**ERG4 – Delta(24(24(1)))-sterol reductase ERG4, Saccharomyces cerevisiae**

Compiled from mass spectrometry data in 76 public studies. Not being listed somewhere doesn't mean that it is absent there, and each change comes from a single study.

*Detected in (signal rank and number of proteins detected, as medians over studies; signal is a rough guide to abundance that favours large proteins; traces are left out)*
- cultured cells — rank 980 of 3300 (64 studies, middle half 840 to 1400)
- meiotic cells — rank 1200 of 2600 (1 study)

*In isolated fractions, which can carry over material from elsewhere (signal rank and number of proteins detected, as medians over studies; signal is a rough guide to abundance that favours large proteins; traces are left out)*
- cultured cells, ER membranes, Elo3 immunoisolation — rank 90 of 2100 (1 study)
- cultured cells, 6,000 g pellet — rank 170 of 4000 (1 study)
- cultured cells, ER membranes, Rtn1 immunoisolation — rank 130 of 1600 (1 study)
- cultured cells, vacuolar membrane — rank 190 of 2600 (1 study)
- cultured cells, 12,000 g pellet — rank 290 of 3600 (1 study)
- cultured cells, 3,000 g pellet — rank 340 of 3900 (1 study)
- cultured cells, 1,000 g pellet — rank 380 of 3900 (1 study)
- cultured cells, carbonate-washed membranes — rank 430 of 2900 (1 study)
- cultured cells, 24,000 g pellet — rank 660 of 3400 (1 study)
- cultured cells, vacuoles — rank 560 of 2000 (2 studies, 500 to 610)
- cultured cells, mitochondria — rank 760 of 3500 (2 studies, 680 to 840)
- cultured cells, insoluble fraction — rank 750 of 3300 (1 study)
- cultured cells, chromatin — rank 910 of 4000 (1 study)

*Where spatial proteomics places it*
- endoplasmic reticulum — yeast cells

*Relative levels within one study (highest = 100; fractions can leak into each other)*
- fractions of cultured cells: ER membranes, Rtn1 immunoisolation 100, carbonate-washed membranes 19, crude membranes 8, whole 3
- fractions of cultured cells: 6,000 g pellet 100, 3,000 g pellet 59, 1,000 g pellet 50, 12,000 g pellet 45, down to 78,000 g pellet 1

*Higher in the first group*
- Zeocin vs untreated, in arp8 deletion cells [whole-cell extract of alpha-factor G1-arrested Saccharomyces cerevisiae cells]: 1.4x (n=3)
- glycerol-evolved clones vs parental strain, grown in the glycerol evolution medium [diploid wine yeast Saccharomyces cerevisiae cultures grown in the glycerol evolution medium (glycerol, phenylalanine, threonine)]: 2.4x (n=3)
- 2 h recovery vs YPE growth, wild type [Saccharomyces cerevisiae cells]: 1.5x (n=3)
- atg13 deletion vs wild type, both under nitrogen starvation [Saccharomyces cerevisiae W303-derived yeast cells]: 1.7x (n=3)
- atg13 pho81 double deletion vs wild type, both under nitrogen starvation [Saccharomyces cerevisiae W303-derived yeast cells]: 1.5x (n=3)

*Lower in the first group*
- nitrogen limitation (C/N 30) vs carbon limitation [Saccharomyces cerevisiae chemostat cultures at dilution rate 0.2 per hour]: 1.8x (n=2)
- nitrogen limitation (C/N 50) vs carbon limitation [Saccharomyces cerevisiae chemostat cultures at dilution rate 0.2 per hour]: 2.1x (n=2)
- nitrogen limitation (C/N 115) vs carbon limitation [Saccharomyces cerevisiae chemostat cultures at dilution rate 0.2 per hour]: 2x (n=2)
- 42 °C for 60 min vs 25 °C, Hsf1-depleted Msn2/4-deleted cells [Saccharomyces cerevisiae cells]: 1.7x (n=3)
- 37 °C for 60 min vs 25 °C, Hsf1-depleted Msn2/4-deleted cells [Saccharomyces cerevisiae cells]: 2x (n=3)
- desiccated and rehydrated soluble fraction vs total lysate [clarified lysate of Saccharomyces cerevisiae BY4742 cells from log-phase culture]: 6.9x (n=3)
- oleate vs glucose as carbon source [whole cells of Saccharomyces cerevisiae strain BY4741]: 1.8x (n=4)

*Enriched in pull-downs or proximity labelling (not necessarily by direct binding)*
- eGFP-Atg8 pull-down (Ede1 AIM mutant) vs untagged control [anti-GFP pull-downs from rapamycin-treated Saccharomyces cerevisiae cells]: quantified only in Atg8 with Ede1 AIM mutant (n=4)
- Atg11-3GFP pull-down vs GFP alone [anti-GFP pull-downs from phosphate-starved (8 h) Saccharomyces cerevisiae cells]: quantified only in Atg11-GFP (n=4)
- ALFA-tagged Lcb1 pull-down vs untagged control pull-down [anti-ALFA pull-downs from Saccharomyces cerevisiae cells]: 6.2x (n=3)
- ALFA-tagged Lcb1 lacking transmembrane helix 1 pull-down vs untagged control pull-down [anti-ALFA pull-downs from Saccharomyces cerevisiae cells]: 2.8x (n=3)
- intermembrane space APEX vs no APEX, wild type [streptavidin pull-downs of biotinylated proteins from isolated mitochondria of Saccharomyces cerevisiae]: quantified only in WT IMS-APEX (n=4)

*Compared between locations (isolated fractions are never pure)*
- Elo3-isolated ER membranes vs whole cell lysate [Saccharomyces cerevisiae cells expressing Elo3 bait grown in SCD complete medium]: 36x higher (n=3)
- Rtn1-isolated ER membranes vs whole cell lysate [Saccharomyces cerevisiae cells expressing Rtn1 bait grown in SCD complete medium]: 38x higher (n=3)